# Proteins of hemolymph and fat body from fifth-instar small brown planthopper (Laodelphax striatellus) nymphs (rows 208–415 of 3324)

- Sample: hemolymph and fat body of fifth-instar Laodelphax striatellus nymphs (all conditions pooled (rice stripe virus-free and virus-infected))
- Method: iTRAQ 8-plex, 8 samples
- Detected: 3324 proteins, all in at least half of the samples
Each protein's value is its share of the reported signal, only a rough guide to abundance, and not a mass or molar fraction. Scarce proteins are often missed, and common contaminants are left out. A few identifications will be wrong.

| rank | id | description | organism | abundance (%) |
| --- | --- | --- | --- | --- |
| 208 | Cluster-7591.5320 | XP_014245986.1 alpha-aminoadipic semialdehyde synthase, mitochondrial isoform X2 | Cimex lectularius | 0.09 |
| 209 | Cluster-3199.2 | XP_004344308.1 carbamoyl-phosphate synthase large subunit | Capsaspora owczarzaki | 0.09 |
| 210 | Cluster-7591.8570 | XP_022202836.1 uncharacterized protein LOC111059480 | Nilaparvata lugens | 0.089 |
| 211 | Cluster-7591.15050 | XP_022184474.1 leukotriene A-4 hydrolase | Nilaparvata lugens | 0.089 |
| 212 | Cluster-7591.15927 | XP_023715002.1 cullin-associated NEDD8-dissociated protein 1 | Cryptotermes secundus | 0.089 |
| 213 | Cluster-7591.8869 | XP_022185474.1 flotillin-1 isoform X2 | Nilaparvata lugens | 0.089 |
| 214 | Cluster-7591.11871 | XP_018907986.1 PREDICTED: pyruvate dehydrogenase E1 component subunit beta, mitochondrial | Bemisia tabaci | 0.089 |
| 215 | Cluster-7591.22687 | XP_022096345.1 argininosuccinate lyase-like | Acanthaster planci | 0.088 |
| 216 | Cluster-7591.15241 | APA33935.1 seminal fluid protein | Nilaparvata lugens | 0.088 |
| 217 | Cluster-7591.16456 | XP_022195269.1 phenoloxidase 2-like | Nilaparvata lugens | 0.088 |
| 218 | Cluster-7591.17278 | XP_018904872.1 PREDICTED: T-complex protein 1 subunit gamma | Bemisia tabaci | 0.087 |
| 219 | Cluster-7591.13666 | XP_022189240.1 RANBP2-like and GRIP domain-containing protein 5..6, partial | Nilaparvata lugens | 0.087 |
| 220 | Cluster-7591.15334 | CAH65683.1 NADH-quinone oxidoreductase | Nilaparvata lugens | 0.087 |
| 221 | Cluster-7591.11010 | PNF39576.1 60S ribosomal protein L22 | Cryptotermes secundus | 0.087 |
| 222 | Cluster-7591.11645 | XP_022194816.1 eukaryotic translation initiation factor 4 gamma 1-like isoform X2 | Nilaparvata lugens | 0.086 |
| 223 | Cluster-2932.0 | XP_011641504.1 PREDICTED: probable aconitate hydratase, mitochondrial | Pogonomyrmex barbatus | 0.086 |
| 224 | Cluster-7591.11087 | XP_022187250.1 NADH dehydrogenase [ubiquinone] 1 alpha subcomplex subunit 10, mitochondrial-like | Nilaparvata lugens | 0.086 |
| 225 | Cluster-11990.1 | XP_022190515.1 urea amidolyase-like | Nilaparvata lugens | 0.086 |
| 226 | Cluster-7591.12491 | XP_018909619.1 PREDICTED: pre-mRNA-processing-splicing factor 8 | Bemisia tabaci | 0.086 |
| 227 | Cluster-7591.5643 | XP_022190176.1 calnexin-like | Nilaparvata lugens | 0.086 |
| 228 | Cluster-7591.10400 | XP_022186036.1 cytochrome c oxidase subunit 5A, mitochondrial-like | Nilaparvata lugens | 0.085 |
| 229 | Cluster-7591.16977 | XP_022201115.1 xanthine dehydrogenase-like | Nilaparvata lugens | 0.085 |
| 230 | Cluster-7591.11920 | XP_022194180.1 26S proteasome regulatory subunit 8 isoform X2 | Nilaparvata lugens | 0.085 |
| 231 | Cluster-7591.11400 | XP_022184371.1 translationally-controlled tumor protein homolog | Nilaparvata lugens | 0.085 |
| 232 | Cluster-7591.4248 | XP_022185988.1 uncharacterized protein LOC111045002 | Nilaparvata lugens | 0.085 |
| 233 | Cluster-7591.11858 | APA33842.1 seminal fluid protein | Nilaparvata lugens | 0.084 |
| 234 | Cluster-7591.11279 | XP_022197613.1 protein l..2..37Cc | Nilaparvata lugens | 0.084 |
| 235 | Cluster-7591.10855 | XP_022188349.1 40S ribosomal protein S11 isoform X1 | Nilaparvata lugens | 0.084 |
| 236 | Cluster-7591.15432 | XP_022195297.1 RNA-binding protein lark isoform X2 | Nilaparvata lugens | 0.084 |
| 237 | Cluster-7591.10825 | XP_022202142.1 eukaryotic translation initiation factor 3 subunit F | Nilaparvata lugens | 0.084 |
| 238 | Cluster-7591.16135 | XP_022194275.1 E3 ubiquitin-protein ligase HUWE1-like isoform X1 | Nilaparvata lugens | 0.083 |
| 239 | Cluster-7591.18801 | XP_022197673.1 dynamin-like 120 kDa protein, mitochondrial isoform X1 | Nilaparvata lugens | 0.083 |
| 240 | Cluster-11328.0 | XP_017476648.1 PREDICTED: phospho-2-dehydro-3-deoxyheptonate aldolase, tyrosine-inhibited-like | Rhagoletis zephyria | 0.083 |
| 241 | Cluster-7591.11297 | XP_022202946.1 60S acidic ribosomal protein P2 | Nilaparvata lugens | 0.083 |
| 242 | Cluster-7591.11415 | AAU95200.1 enolase | Oncometopia nigricans | 0.083 |
| 243 | Cluster-7591.21250 | XP_014273194.1 regulator of nonsense transcripts 1 isoform X1 | Halyomorpha halys | 0.083 |
| 244 | Cluster-3981.0 |  | Nephila clavipes | 0.083 |
| 245 | Cluster-7591.12961 | XP_966490.1 PREDICTED: succinyl-CoA ligase subunit alpha, mitochondrial | Tribolium castaneum | 0.082 |
| 246 | Cluster-7591.17530 | XP_014279746.1 mitochondrial proton..calcium exchanger protein-like | Halyomorpha halys | 0.082 |
| 247 | Cluster-7591.19593 | XP_011189796.1 PREDICTED: stomatin-like protein 2, mitochondrial isoform X1 | Zeugodacus cucurbitae | 0.082 |
| 248 | Cluster-7591.11993 | KDR16622.1 Dihydrolipoyl dehydrogenase, mitochondrial | Zootermopsis nevadensis | 0.082 |
| 249 | Cluster-7591.12087 | XP_022189141.1 amidophosphoribosyltransferase-like | Nilaparvata lugens | 0.082 |
| 250 | Cluster-7591.16401 | XP_022188761.1 fibronectin type-III domain-containing protein 3A isoform X1 | Nilaparvata lugens | 0.081 |
| 251 | Cluster-7591.13241 | XP_022187119.1 serine hydroxymethyltransferase, mitochondrial-like | Nilaparvata lugens | 0.081 |
| 252 | Cluster-7591.8628 | XP_022188524.1 NADH dehydrogenase [ubiquinone] 1 alpha subcomplex subunit 8-like | Nilaparvata lugens | 0.081 |
| 253 | Cluster-7591.12044 | XP_022188608.1 ES1 protein homolog, mitochondrial-like | Nilaparvata lugens | 0.081 |
| 254 | Cluster-7591.13642 | XP_014284486.1 succinate--CoA ligase | Halyomorpha halys | 0.08 |
| 255 | Cluster-7591.10832 | XP_022191021.1 heterogeneous nuclear ribonucleoprotein U-like protein 1 | Nilaparvata lugens | 0.08 |
| 256 | Cluster-7591.12038 | XP_022203561.1 E3 ubiquitin-protein ligase hyd-like | Nilaparvata lugens | 0.08 |
| 257 | Cluster-7591.15307 | XP_022194358.1 LOW QUALITY PROTEIN: papilin-like, partial | Nilaparvata lugens | 0.079 |
| 258 | Cluster-7591.18855 | KDR19736.1 Putative U5 small nuclear ribonucleoprotein 200 kDa helicase | Zootermopsis nevadensis | 0.079 |
| 259 | Cluster-7591.13727 | ASL04994.1 protein disulfide-isomerase | Nilaparvata lugens | 0.079 |
| 260 | Cluster-7591.5888 | XP_018917454.1 PREDICTED: peroxisomal multifunctional enzyme type 2 isoform X2 | Bemisia tabaci | 0.079 |
| 261 | Cluster-7591.12841 | XP_022187886.1 mitochondrial import receptor subunit TOM70 | Nilaparvata lugens | 0.079 |
| 262 | S4 | sp_Q9YX47_VP4_FDVS Uncharacterized protein VP4 | Fiji disease virus | 0.078 |
| 263 | Cluster-7591.8857 | XP_022207747.1 rRNA 2'-O-methyltransferase fibrillarin | Nilaparvata lugens | 0.078 |
| 264 | Cluster-7591.11646 | XP_022189209.1 cytochrome c oxidase subunit 4 isoform 1, mitochondrial-like | Nilaparvata lugens | 0.077 |
| 265 | Cluster-7591.18463 | PRP85267.1 hypothetical protein PROFUN_07037 | Planoprotostelium fungivorum | 0.077 |
| 266 | Cluster-7591.10781 | ACO13185.1 Elongation factor 1-gamma | Lepeophtheirus salmonis | 0.077 |
| 267 | Cluster-7591.11974 | XP_022206416.1 ATP synthase subunit e, mitochondrial | Nilaparvata lugens | 0.077 |
| 268 | Cluster-7591.15243 | XP_022191815.1 insulin-like growth factor 2 mRNA-binding protein 1 | Nilaparvata lugens | 0.077 |
| 269 | Cluster-7591.14482 | AFU86422.1 cytochrome P450 CYP6CS2v1 | Laodelphax striatellus | 0.076 |
| 270 | Cluster-7591.21901 | XP_014243970.1 CAD protein | Cimex lectularius | 0.076 |
| 271 | Cluster-7591.11243 | XP_022192024.1 NADH dehydrogenase [ubiquinone] 1 beta subcomplex subunit 8, mitochondrial | Nilaparvata lugens | 0.076 |
| 272 | Cluster-7591.7849 | XP_019533035.1 PREDICTED: 4-aminobutyrate aminotransferase, mitochondrial-like | Aedes albopictus | 0.076 |
| 273 | Cluster-7591.16906 | XP_022197815.1 putative cystathionine gamma-lyase 2 | Nilaparvata lugens | 0.075 |
| 274 | Cluster-7591.19333 | XP_022198265.1 enhancer of mRNA-decapping protein 4-like | Nilaparvata lugens | 0.075 |
| 275 | Cluster-7591.15102 | XP_022195693.1 bifunctional 3'-phosphoadenosine 5'-phosphosulfate synthase isoform X1 | Nilaparvata lugens | 0.075 |
| 276 | Cluster-7591.9522 | PNF27137.1 Heat shock 70 kDa protein 4L | Cryptotermes secundus | 0.075 |
| 277 | Cluster-7591.11280 | APA33973.1 seminal fluid protein | Nilaparvata lugens | 0.075 |
| 278 | Cluster-7591.13562 | XP_022192061.1 la-related protein 1B isoform X2 | Nilaparvata lugens | 0.074 |
| 279 | Cluster-7591.6315 | XP_022201167.1 60 kDa SS-A..Ro ribonucleoprotein-like | Nilaparvata lugens | 0.074 |
| 280 | Cluster-2140.0 | XP_015519947.1 PREDICTED: activator of 90 kDa heat shock protein ATPase homolog 1 | Neodiprion lecontei | 0.074 |
| 281 | Cluster-12276.0 | XP_014161047.1 60S ribosomal protein L4-A | Sphaeroforma arctica | 0.074 |
| 282 | Cluster-7591.16421 | XP_022187342.1 probable glutamine--tRNA ligase | Nilaparvata lugens | 0.074 |
| 283 | Cluster-2043.0 | XP_022205300.1 LOW QUALITY PROTEIN: probable endo-beta-1,4-glucanase D | Nilaparvata lugens | 0.074 |
| 284 | Cluster-1759.0 | ELR15274.1 uricase | Acanthamoeba castellanii | 0.074 |
| 285 | Cluster-7591.12576 | XP_022196173.1 innexin inx2 | Nilaparvata lugens | 0.073 |
| 286 | Cluster-7591.18430 | XP_022187860.1 long-chain fatty acid transport protein 4-like | Nilaparvata lugens | 0.073 |
| 287 | Cluster-7591.15172 | XP_014240878.1 cytoplasmic aconitate hydratase-like isoform X2 | Cimex lectularius | 0.073 |
| 288 | Cluster-7591.4549 | XP_022196526.1 nucleolar protein 58 | Nilaparvata lugens | 0.072 |
| 289 | Cluster-7591.16529 | XP_022170800.1 sideroflexin-1 | Myzus persicae | 0.072 |
| 290 | Cluster-7591.12799 | XP_018916302.1 PREDICTED: 6-phosphofructo-2-kinase..fructose-2,6-bisphosphatase isoform X4 | Bemisia tabaci | 0.072 |
| 291 | Cluster-7591.12153 | XP_975007.2 PREDICTED: glycerol-3-phosphate dehydrogenase | Tribolium castaneum | 0.072 |
| 292 | Cluster-7591.9194 | XP_022187422.1 NADH dehydrogenase [ubiquinone] 1 beta subcomplex subunit 7 | Nilaparvata lugens | 0.071 |
| 293 | Cluster-7591.15461 | XP_021929121.1 exportin-1 | Zootermopsis nevadensis | 0.071 |
| 294 | Cluster-7591.10969 | XP_022189858.1 40S ribosomal protein S19-like | Nilaparvata lugens | 0.071 |
| 295 | Cluster-7591.17483 | XP_022193544.1 uncharacterized protein LOC111051350 isoform X2 | Nilaparvata lugens | 0.071 |
| 296 | Cluster-7591.11745 | XP_022191625.1 60S ribosomal protein L21-like | Nilaparvata lugens | 0.071 |
| 297 | Cluster-7591.14020 | XP_022200909.1 serine..threonine-protein phosphatase PP2A | Nilaparvata lugens | 0.071 |
| 298 | Cluster-7591.14918 | XP_015599896.1 PREDICTED: acetyl-CoA acetyltransferase, mitochondrial isoform X1 | Cephus cinctus | 0.07 |
| 299 | Cluster-7591.12339 | ABF18456.1 26S proteasome regulatory complex ATPase RPT4 | Aedes aegypti | 0.07 |
| 300 | Cluster-987.0 | AIU94796.1 hypothetical protein | Phragmatopoma lapidosa | 0.07 |
| 301 | Cluster-7591.12302 | KDR20399.1 Protein extra bases | Zootermopsis nevadensis | 0.07 |
| 302 | Cluster-7591.11554 | APA33913.1 seminal fluid protein | Nilaparvata lugens | 0.069 |
| 303 | Cluster-7591.21230 | XP_022203779.1 erythrocyte band 7 integral membrane protein-like isoform X1 | Nilaparvata lugens | 0.069 |
| 304 | Cluster-2807.0 | PRP79949.1 hypothetical protein PROFUN_05925 | Planoprotostelium fungivorum | 0.069 |
| 305 | Cluster-7591.3330 | XP_022206668.1 hrp65 protein-like | Nilaparvata lugens | 0.069 |
| 306 | Cluster-7591.10739 | XP_022192544.1 vesicle-associated membrane protein-associated protein B-like | Nilaparvata lugens | 0.069 |
| 307 | Cluster-7591.14973 | XP_022186112.1 cytochrome b5-like | Nilaparvata lugens | 0.069 |
| 308 | Cluster-7591.14710 | AHM93010.1 NADPH-cytochrome P450 reductase | Laodelphax striatellus | 0.069 |
| 309 | Cluster-5664.0 | KJE89925.1 succinate-CoA ligase, variant | Capsaspora owczarzaki | 0.069 |
| 310 | Cluster-7591.13080 | XP_012269514.1 dihydropyrimidine dehydrogenase | Athalia rosae | 0.069 |
| 311 | Cluster-7591.13590 | XP_022207566.1 LOW QUALITY PROTEIN: glutathione synthetase-like | Nilaparvata lugens | 0.069 |
| 312 | Cluster-7591.11068 | XP_022196014.1 ras-related protein rab7 | Nilaparvata lugens | 0.068 |
| 313 | Cluster-7591.12536 | XP_022184928.1 transmembrane protein 214-A | Nilaparvata lugens | 0.068 |
| 314 | Cluster-3468.0 | XP_022081796.1 tubulin alpha-1 chain-like isoform X2 | Acanthaster planci | 0.068 |
| 315 | Cluster-7591.16897 | XP_023727095.1 valine--tRNA ligase isoform X1 | Cryptotermes secundus | 0.068 |
| 316 | Cluster-7591.16476 | OWF36967.1 60S ribosomal protein L8 | Mizuhopecten yessoensis | 0.068 |
| 317 | Cluster-7591.16162 | XP_022201807.1 presequence protease, mitochondrial | Nilaparvata lugens | 0.068 |
| 318 | Cluster-7591.9456 | XP_022195269.1 phenoloxidase 2-like | Nilaparvata lugens | 0.067 |
| 319 | Cluster-7591.11766 | XP_001950874.1 PREDICTED: 3-ketoacyl-CoA thiolase, mitochondrial | Acyrthosiphon pisum | 0.067 |
| 320 | Cluster-7591.20975 | XP_022205169.1 probable 4-coumarate--CoA ligase 1 | Nilaparvata lugens | 0.067 |
| 321 | Cluster-7591.14850 | XP_015373986.1 PREDICTED: DNA topoisomerase 2 | Diuraphis noxia | 0.067 |
| 322 | Cluster-7591.11131 | XP_022189899.1 60S ribosomal protein L24-like | Nilaparvata lugens | 0.067 |
| 323 | Cluster-7591.11361 | APA34034.1 seminal fluid protein | Nilaparvata lugens | 0.066 |
| 324 | Cluster-7591.17452 | XP_001748467.1 hypothetical protein | Monosiga brevicollis | 0.066 |
| 325 | Cluster-10926.0 | OWF36987.1 40S ribosomal protein S5 | Mizuhopecten yessoensis | 0.066 |
| 326 | Cluster-7591.1709 | XP_022207187.1 LOW QUALITY PROTEIN: dnaJ homolog subfamily C member 13 | Nilaparvata lugens | 0.066 |
| 327 | Cluster-7591.13249 | XP_022195711.1 succinate--CoA ligase | Nilaparvata lugens | 0.066 |
| 328 | Cluster-7591.17748 | XP_022193503.1 mitochondrial glutamate carrier 1-like | Nilaparvata lugens | 0.066 |
| 329 | Cluster-7591.11318 | XP_022196857.1 40S ribosomal protein S23 | Nilaparvata lugens | 0.065 |
| 330 | Cluster-7591.11402 | XP_022188118.1 60S ribosomal protein L13 | Nilaparvata lugens | 0.065 |
| 331 | Cluster-7591.14849 | XP_022197536.1 membrane-associated progesterone receptor component 1-like | Nilaparvata lugens | 0.065 |
| 332 | Cluster-7591.17455 | XP_022197015.1 leucine--tRNA ligase, cytoplasmic | Nilaparvata lugens | 0.064 |
| 333 | Cluster-7591.19252 | XP_021922658.1 transmembrane GTPase Marf isoform X1 | Zootermopsis nevadensis | 0.064 |
| 334 | Cluster-7591.11365 | XP_022199194.1 eukaryotic initiation factor 4A-like | Nilaparvata lugens | 0.064 |
| 335 | Cluster-12051.0 | XP_004365495.1 40S ribosomal S14 | Capsaspora owczarzaki | 0.064 |
| 336 | Cluster-7591.4028 | XP_022203118.1 ER membrane protein complex subunit 1-like | Nilaparvata lugens | 0.064 |
| 337 | Cluster-7591.15263 | XP_022194433.1 leucine-rich PPR motif-containing protein, mitochondrial | Nilaparvata lugens | 0.064 |
| 338 | Cluster-5310.0 | XP_001628997.1 predicted protein | Nematostella vectensis | 0.064 |
| 339 | Cluster-7591.16697 | XP_015585314.1 PREDICTED: ATP-dependent RNA helicase vasa, isoform A | Cephus cinctus | 0.064 |
| 340 | Cluster-7591.11599 | XP_022187747.1 cytochrome c1, heme protein, mitochondrial | Nilaparvata lugens | 0.064 |
| 341 | Cluster-7591.9003 | XP_015513150.1 PREDICTED: hydroxyacyl-coenzyme A dehydrogenase, mitochondrial-like | Neodiprion lecontei | 0.064 |
| 342 | Cluster-7591.1154 | XP_022204254.1 60S ribosomal protein L25-B-like | Nilaparvata lugens | 0.063 |
| 343 | Cluster-7591.15459 | XP_022195254.1 juvenile hormone epoxide hydrolase 2-like | Nilaparvata lugens | 0.063 |
| 344 | Cluster-12073.0 | CBN08621.1 ribosomal protein, large, P2 | Microcosmus squamiger | 0.063 |
| 345 | Cluster-7591.11235 | XP_022202680.1 eukaryotic translation initiation factor 2 subunit 2 isoform X2 | Nilaparvata lugens | 0.063 |
| 346 | Cluster-8545.0 | OWF36947.1 60S ribosomal protein L4-A | Mizuhopecten yessoensis | 0.063 |
| 347 | Cluster-7591.12436 | XP_022206937.1 atlastin isoform X3 | Nilaparvata lugens | 0.062 |
| 348 | Cluster-7591.17161 | XP_018908604.1 PREDICTED: acyl-CoA synthetase short-chain family member 3, mitochondrial | Bemisia tabaci | 0.062 |
| 349 | Cluster-7591.12965 | XP_022195256.1 myosin regulatory light chain sqh | Nilaparvata lugens | 0.062 |
| 350 | Cluster-7591.7380 | XP_018898887.1 PREDICTED: spectrin beta chain, non-erythrocytic 1 isoform X2 | Bemisia tabaci | 0.062 |
| 351 | Cluster-5757.0 | XP_019864477.1 PREDICTED: protein argonaute-2-like | Amphimedon queenslandica | 0.062 |
| 352 | Cluster-7591.12608 | XP_024081339.1 isocitrate dehydrogenase | Cimex lectularius | 0.062 |
| 353 | Cluster-7591.7227 | APA33985.1 seminal fluid protein | Nilaparvata lugens | 0.062 |
| 354 | Cluster-7591.8460 | XP_015610432.1 PREDICTED: elongation factor G, mitochondrial | Cephus cinctus | 0.061 |
| 355 | Cluster-7591.16082 | AIN44094.1 ATP-binding cassete sub-family A member 3-like protein | Laodelphax striatellus | 0.061 |
| 356 | Cluster-5318.0 | XP_022204439.1 T-complex protein 1 subunit alpha-like | Nilaparvata lugens | 0.061 |
| 357 | Cluster-2018.0 | XP_022204366.1 40S ribosomal protein S2-like | Nilaparvata lugens | 0.061 |
| 358 | Cluster-5519.0 | ADO79629.1 copper..zinc superoxide dismutase | Drosophila nasuta | 0.061 |
| 359 | Cluster-7591.7391 | XP_022196100.1 tRNA ..uracil..54..-C..5....-methyltransferase homolog, partial | Nilaparvata lugens | 0.061 |
| 360 | Cluster-7591.10165 | XP_022197205.1 mitochondrial import receptor subunit TOM40 homolog 1-like | Nilaparvata lugens | 0.061 |
| 361 | Cluster-7591.12490 | AHB63834.1 heat shock protein 70 | Laodelphax striatellus | 0.061 |
| 362 | Cluster-7591.11343 | XP_022201627.1 60S ribosomal protein L19 isoform X2 | Nilaparvata lugens | 0.061 |
| 363 | Cluster-7591.11820 | XP_023719911.1 eukaryotic translation initiation factor 3 subunit M | Cryptotermes secundus | 0.061 |
| 364 | Cluster-7591.11706 | APA34017.1 seminal fluid protein | Nilaparvata lugens | 0.061 |
| 365 | Cluster-7591.16287 | XP_019879210.1 PREDICTED: LOW QUALITY PROTEIN: eukaryotic translation initiation factor 5B-like | Aethina tumida | 0.06 |
| 366 | Cluster-7591.10403 | AGJ76544.1 succinate dehydrogenase flavoprotein subunit | Bemisia tabaci | 0.06 |
| 367 | Cluster-9388.0 | XP_022205337.1 60S ribosomal protein L23-A-like | Nilaparvata lugens | 0.06 |
| 368 | Cluster-1635.0 | XP_003742940.1 PREDICTED: tubulin beta chain | Galendromus occidentalis | 0.059 |
| 369 | Cluster-7591.11480 | XP_022188120.1 very long-chain-fatty-acid--CoA ligase bubblegum-like | Nilaparvata lugens | 0.059 |
| 370 | Cluster-2375.0 | AQT27203.1 putative 3-isopropylmalate dehydratase, partial | Nilaparvata lugens | 0.059 |
| 371 | Cluster-7591.16012 | EFX84437.1 hypothetical protein DAPPUDRAFT_301077 | Daphnia pulex | 0.059 |
| 372 | Cluster-7591.8667 | PNF29675.1 H..ACA ribonucleoprotein complex subunit 4 | Cryptotermes secundus | 0.059 |
| 373 | Cluster-7591.13330 | XP_022190023.1 UDP-glucose:glycoprotein glucosyltransferase-like, partial | Nilaparvata lugens | 0.058 |
| 374 | Cluster-7591.12532 | XP_022186191.1 rabankyrin-5 | Nilaparvata lugens | 0.058 |
| 375 | Cluster-6918.0 | AEE61583.1 unknown | Dendroctonus ponderosae | 0.058 |
| 376 | Cluster-7591.11844 | XP_022197045.1 60 kDa heat shock protein, mitochondrial-like | Nilaparvata lugens | 0.058 |
| 377 | Cluster-7591.11032 | XP_022195314.1 60S ribosomal protein L34-like | Nilaparvata lugens | 0.058 |
| 378 | Cluster-7591.11688 | XP_022193582.1 eukaryotic translation initiation factor 3 subunit I | Nilaparvata lugens | 0.057 |
| 379 | Cluster-7591.4773 | XP_021921888.1 tubulin beta chain-like isoform X1 | Zootermopsis nevadensis | 0.057 |
| 380 | Cluster-7591.14496 | XP_022197476.1 RNA-binding protein squid-like isoform X2 | Nilaparvata lugens | 0.057 |
| 381 | Cluster-7591.11316 | XP_022196938.1 sideroflexin-2-like isoform X2 | Nilaparvata lugens | 0.057 |
| 382 | Cluster-7591.21865 | XP_001627081.1 predicted protein | Nematostella vectensis | 0.057 |
| 383 | Cluster-1021.0 | CUG88891.1 mitochondrial carrier protein, putative | Bodo saltans | 0.057 |
| 384 | Cluster-7591.14789 | XP_022194380.1 dolichyl-diphosphooligosaccharide--protein glycosyltransferase 48 kDa subunit | Nilaparvata lugens | 0.057 |
| 385 | Cluster-598.0 | AGG09875.1 branched-chain amino acid aminotransferase, partial | Nilaparvata lugens | 0.057 |
| 386 | Cluster-7591.10521 | XP_022189154.1 myosin heavy chain, non-muscle | Nilaparvata lugens | 0.057 |
| 387 | Cluster-7591.17106 | XP_022189242.1 E3 SUMO-protein ligase RanBP2-like isoform X1 | Nilaparvata lugens | 0.057 |
| 388 | Cluster-7591.4413 | XP_022195648.1 nucleolar protein 56 | Nilaparvata lugens | 0.057 |
| 389 | Cluster-7591.12797 | XP_023704494.1 serine..threonine-protein kinase MARK2-like isoform X7 | Cryptotermes secundus | 0.057 |
| 390 | Cluster-7591.16637 | XP_022202377.1 calreticulin-like | Nilaparvata lugens | 0.057 |
| 391 | Cluster-7591.15731 | XP_022186248.1 vacuolar protein sorting-associated protein 35 | Nilaparvata lugens | 0.056 |
| 392 | Cluster-2202.1 | XP_021339550.1 40S ribosomal protein S4-like, partial | Mizuhopecten yessoensis | 0.056 |
| 393 | Cluster-5711.5 | XP_022184216.1 filamin-A | Nilaparvata lugens | 0.056 |
| 394 | Cluster-734.0 | KNC75482.1 6-phosphogluconolactonase | Sphaeroforma arctica | 0.056 |
| 395 | Cluster-7591.7712 | XP_013079126.1 PREDICTED: glutaryl-CoA dehydrogenase, mitochondrial-like isoform X1 | Biomphalaria glabrata | 0.056 |
| 396 | Cluster-9254.0 | XP_021339554.1 40S ribosomal protein S1-like | Mizuhopecten yessoensis | 0.056 |
| 397 | Cluster-7591.12110 | AMZ00350.1 Ras superfamily small GTPase Rab11 | Nilaparvata lugens | 0.055 |
| 398 | Cluster-7591.15556 | XP_022199340.1 4-coumarate--CoA ligase 1-like isoform X3 | Nilaparvata lugens | 0.055 |
| 399 | Cluster-7591.11084 | AQT27067.1 putative proline dehydrogenase | Nilaparvata lugens | 0.055 |
| 400 | pc3 | sp_P68560_NCAP_RSVM Nucleoprotein | Rice stripe virus | 0.055 |
| 401 | Cluster-7563.0 | ADD38011.1 60S ribosomal protein L9 | Lepeophtheirus salmonis | 0.054 |
| 402 | Cluster-7591.8380 | XP_022190056.1 pre-mRNA-processing factor 19 | Nilaparvata lugens | 0.054 |
| 403 | Cluster-7591.18442 | XP_022186738.1 dolichyl-diphosphooligosaccharide--protein glycosyltransferase subunit 1-like | Nilaparvata lugens | 0.054 |
| 404 | Cluster-9389.0 | XP_022112474.1 T-complex protein 1 subunit zeta | Pieris rapae | 0.054 |
| 405 | Cluster-7591.9770 | XP_022197547.1 protein ERGIC-53 | Nilaparvata lugens | 0.054 |
| 406 | Cluster-7591.9813 | XP_022206173.1 uncharacterized protein LOC111062793, partial | Nilaparvata lugens | 0.054 |
| 407 | Cluster-7591.15164 | XP_022186181.1 nuclear pore membrane glycoprotein 210-like | Nilaparvata lugens | 0.053 |
| 408 | Cluster-7591.9210 | XP_022203380.1 dihydroorotate dehydrogenase ..quinone.., mitochondrial | Nilaparvata lugens | 0.053 |
| 409 | Cluster-7591.16580 | XP_022202631.1 uncharacterized protein LOC111059305 | Nilaparvata lugens | 0.053 |
| 410 | Cluster-7591.10568 | XP_022194745.1 signal recognition particle receptor subunit alpha homolog | Nilaparvata lugens | 0.053 |
| 411 | Cluster-7591.12245 | XP_022188271.1 protein NipSnap | Nilaparvata lugens | 0.053 |
| 412 | Cluster-7183.0 | XP_019635091.1 PREDICTED: ATP-citrate synthase-like | Branchiostoma belcheri | 0.053 |
| 413 | Cluster-7591.11174 | XP_022194954.1 40S ribosomal protein S14a | Nilaparvata lugens | 0.053 |
| 414 | Cluster-7591.10264 | XP_022190750.1 protein stunted-like isoform X1 | Nilaparvata lugens | 0.053 |
| 415 | Cluster-7591.11604 | XP_022189287.1 40S ribosomal protein S10 | Nilaparvata lugens | 0.052 |